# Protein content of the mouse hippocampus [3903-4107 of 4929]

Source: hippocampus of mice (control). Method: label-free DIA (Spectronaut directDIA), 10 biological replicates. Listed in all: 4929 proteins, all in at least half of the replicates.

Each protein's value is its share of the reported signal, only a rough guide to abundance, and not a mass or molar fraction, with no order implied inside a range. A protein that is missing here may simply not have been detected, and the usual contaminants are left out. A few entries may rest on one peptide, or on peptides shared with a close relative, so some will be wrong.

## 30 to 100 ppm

| symbol | protein id |
| --- | --- |
| Aarsd1 | Q3THG9 |
| Abhd3 | Q91ZH7 |
| Acin1 | Q9JIX8 |
| Adgrb2 | Q8CGM1 |
| Adnp | Q9Z103 |
| Agps | Q8C0I1 |
| Amfr | Q9R049 |
| Ampd3 | O08739 |
| Ank1 | Q02357 |
| Ap1s2 | Q9DB50 |
| Aprt | P08030 |
| Arhgef6 | Q8K4I3 |
| Ate1 | Q9Z2A5 |
| Atrn | Q9WU60 |
| Bcat2 | O35855 |
| Bid | P70444 |
| Bin2 | D3Z6Q9 |
| Bmpr2 | O35607 |
| Brap | Q99MP8 |
| Brcc3 | P46737 |
| Btbd8 | D3YUB6 |
| Bzw2 | Q91VK1 |
| C2cd4c | Q5HZI2 |
| Camk1 | Q91YS8 |
| Cbx1 | P83917 |
| Ccar1 | Q8CH18 |
| Cdr2l | A2A6T1 |
| Cers6 | Q8C172 |
| Cluh | Q5SW19 |
| Cnnm2 | Q3TWN3 |
| Cnot11 | Q9CWN7 |
| Commd1 | Q8K4M5 |
| Commd2 | Q8BXC6 |
| Commd5 | Q8R395 |
| Copg2 | Q9QXK3 |
| Cox7a2l | Q61387 |
| Cpt2 | P52825 |
| Ctss | O70370 |
| Dact3 | Q0PHV7 |
| Dap3 | Q9ER88 |
| Ddc | O88533 |
| Ddx3y | Q62095 |
| Dennd1a | Q8K382 |
| Dhps | Q3TXU5 |
| Dhx30 | Q99PU8 |
| Dip2a | Q8BWT5 |
| Dnajc10 | Q9DC23 |
| Eif5b | Q05D44 |
| Elp4 | Q9ER73 |
| Emc3 | Q99KI3 |
| Epha5 | Q60629 |
| Ephb2 | P54763 |
| Eps8 | Q08509 |
| Fam219a | Q9D772 |
| Fam98a | Q3TJZ6 |
| Fhip1b | Q3U2I3 |
| Fkbp15 | Q6P9Q6 |
| Flnb | Q80X90 |
| Fmr1 | P35922 |
| Fto | Q8BGW1 |
| Fxr2 | Q9WVR4 |
| Gab1 | Q9QYY0 |
| Galc | P54818 |
| Galnt17 | Q7TT15 |
| Garem1 | Q3UFT3 |
| Gfra1 | P97785 |
| Gfus | P23591 |
| Glyr1 | Q922P9 |
| Gosr1 | O88630 |
| Gria4 | Q9Z2W8 |
| Hars2 | Q99KK9 |
| Hdac1 | O09106 |
| Higd1a | Q9JLR9 |
| Hmbs | P22907 |
| Hspbp1 | Q99P31 |
| Il1rap | Q61730 |
| Irf2bp1 | Q8R3Y8 |
| Isg15 | Q64339 |
| Jakmip3 | Q5DTN8 |
| Jph3 | Q9ET77 |
| Kcnj6 | P48542 |
| Kiaa0319l | Q8K135 |
| Lamtor2 | Q9JHS3 |
| Larp1 | Q6ZQ58 |
| Ldah | Q8BVA5 |
| Lrrc8c | Q8R502 |
| Lsm14b | Q8CGC4 |
| Luc7l | Q9CYI4 |
| Lyplal1 | Q3UFF7 |
| Mapk7 | Q9WVS8 |
| Metap1 | Q8BP48 |
| Mgrn1 | Q9D074 |
| Mlycd | Q99J39 |
| Mocs3 | A2BDX3 |
| Mon2 | Q80TL7 |
| Mrpl15 | Q9CPR5 |
| Mrpl2 | Q9D773 |
| Mrpl4 | Q9DCU6 |
| Mrpl9 | Q99N94 |
| Mrps11 | Q9DCA2 |
| Msi1 | Q61474 |
| Mvp | Q9EQK5 |
| Mycbp2 | Q7TPH6 |
| Myh11 | O08638 |
| Myo1c | Q9WTI7 |
| Naa35 | Q6PHQ8 |
| Nasp | Q99MD9 |
| Nav1 | Q8CH77 |
| Nck1 | Q99M51 |
| Nek9 | Q8K1R7 |
| Nemf | Q8CCP0 |
| Nid2 | O88322 |
| Nlgn1 | Q99K10 |
| Ntmt1 | Q8R2U4 |
| Nup155 | Q99P88 |
| Nup210 | Q9QY81 |
| Nup214 | Q80U93 |
| Nup98 | Q6PFD9 |
| Nwd2 | Q6P5U7 |
| Ogfrl1 | Q8VE52 |
| Ophn1 | Q99J31 |
| Paox | Q8C0L6 |
| Pcmtd1 | P59913 |
| Pdcd4 | Q61823 |
| Pde8b | E9Q4S1 |
| Pds5b | Q4VA53 |
| Pdxdc1 | Q99K01 |
| Pex19 | Q8VCI5 |
| Pik3r1 | P26450 |
| Pls1 | Q3V0K9 |
| Plxnb2 | B2RXS4 |
| Pnpla6 | Q3TRM4 |
| Poldip3 | Q8BG81 |
| Polr2e | Q80UW8 |
| Polr2h | Q923G2 |
| Ppp1r16b | Q8VHQ3 |
| Prdx4 | O08807 |
| Prex1 | Q69ZK0 |
| Prkab1 | Q9R078 |
| Prpf6 | Q91YR7 |
| Ptdss1 | Q99LH2 |
| Ptdss2 | Q9Z1X2 |
| Ptp4a2 | O70274 |
| Ptprn | Q60673 |
| Rab22a | P35285 |
| Rab9a | Q9R0M6 |
| Rad21 | Q61550 |
| Raf1 | Q99N57 |
| Rb1cc1 | Q9ESK9 |
| Rbm42 | Q91V81 |
| Rbsn | Q80Y56 |
| Rfk | Q8CFV9 |
| Rps6ka3 | P18654 |
| Rsl1d1 | Q8BVY0 |
| Rufy1 | Q8BIJ7 |
| Samd14 | Q8K070 |
| Samhd1 | Q60710 |
| Scg3 | P47867 |
| Serpina3m | Q03734 |
| Serpinc1 | P32261 |
| Serpinh1 | P19324 |
| Sf3b4 | Q8QZY9 |
| Sirt3 | Q8R104 |
| Slc12a6 | Q924N4 |
| Slc1a1 | P51906 |
| Slc35g2 | D3YVE8 |
| Slc7a11 | Q9WTR6 |
| Slitrk5 | Q810B7 |
| Smarcd1 | Q61466 |
| Smg9 | Q9DB90 |
| Smpd1 | Q04519 |
| Smpdl3a | P70158 |
| Sorl1 | O88307 |
| Spast | Q9QYY8 |
| Speg | Q62407 |
| Spin1 | Q61142 |
| Stx5 | Q8K1E0 |
| Supt5h | O55201 |
| Syne1 | Q6ZWR6 |
| Tars2 | Q3UQ84 |
| Tbc1d13 | Q8R3D1 |
| Tdrp | Q8C5P7 |
| Tenm3 | Q9WTS6 |
| Tesc | Q9JKL5 |
| Thoc2 | B1AZI6 |
| Thoc3 | Q8VE80 |
| Thumpd3 | P97770 |
| Tinagl1 | Q99JR5 |
| Tkfc | Q8VC30 |
| Tmed8 | Q3UHI4 |
| Tmeff2 | Q9QYM9 |
| Tph2 | Q8CGV2 |
| Trappc11 | B2RXC1 |
| Uap1 | Q91YN5 |
| Ufl1 | Q8CCJ3 |
| Usp19 | Q3UJD6 |
| Usp47 | Q8BY87 |
| Vipas39 | Q8BGQ1 |
| Vps35l | Q8BWQ6 |
| Vps37a | Q8CHS8 |
| Vps39 | Q8R5L3 |
| Xpnpep3 | B7ZMP1 |
| Zbtb18 | Q9WUK6 |
| Zmym3 | Q9JLM4 |
| Zpr1 | Q62384 |